# Arabidopsis thaliana CSN1 (COP9 signalosome complex subunit 1)

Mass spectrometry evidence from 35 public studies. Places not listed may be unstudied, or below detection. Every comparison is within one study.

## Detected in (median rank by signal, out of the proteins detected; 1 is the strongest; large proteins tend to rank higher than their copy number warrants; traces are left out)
mature pollen [rank 710 of 3700 (1 study)]
cell suspension culture [rank 1200 of 4800 (1 study)]
seed [rank 1700 of 7800 (1 study)]
cultured cells [rank 1300 of 3500 (3 studies, 1200 to 1400)]
shoot [rank 2000 of 6000 (3 studies, 1800 to 2700)]
root [rank 2300 of 6600 (5 studies, 1600 to 2500)]
whole plant [rank 2000 of 4800 (4 studies, 1700 to 2500)]
seedling [rank 2100 of 5000 (12 studies, middle half 1700 to 2600)]
leaf epidermis [rank 2100 of 3700 (1 study)]
leaf epidermis (Arabidopsis thaliana with Fusarium graminearum) [rank 2200 of 3600 (1 study)]
rosette [rank 2900 of 4600 (2 studies, 2600 to 3200)]

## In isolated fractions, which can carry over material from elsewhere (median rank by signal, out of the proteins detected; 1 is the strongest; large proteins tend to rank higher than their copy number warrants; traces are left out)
cell suspension culture, soluble fraction [rank 920 of 6000 (1 study)]

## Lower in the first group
imbibed (48 h) vs after-ripened seeds, monosomal fraction [seeds of Arabidopsis thaliana accession Cvi-0]: 2.2× (n=3)

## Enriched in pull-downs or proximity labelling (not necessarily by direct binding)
MKK2-TurboID pull-down vs TurboID alone [streptavidin-enriched biotinylated proteins from aerial parts of estradiol-induced transgenic Arabidopsis thaliana plants]: 4.7× (n=3)
TRB1-GFP pull-down vs EDS1-GFP background control [anti-GFP pull-downs from nuclei-enriched extracts of leaves of transgenic Arabidopsis thaliana plants]: 2.9× (n=3)
TRB3-GFP pull-down vs EDS1-GFP background control [anti-GFP pull-downs from nuclei-enriched extracts of leaves of transgenic Arabidopsis thaliana plants]: 2.7× (n=3)
3HA-FBW2 pull-down in ago1-27 mutant vs Col-0 control [anti-HA immunoprecipitates from Arabidopsis thaliana seedlings]: quantified only in FBW2 in ago1-27 (n=4)
CHR4 pull-down vs YFP alone [GFP-trap pull-downs from nuclei of Arabidopsis thaliana shoot tissue]: 3.6× (n=3)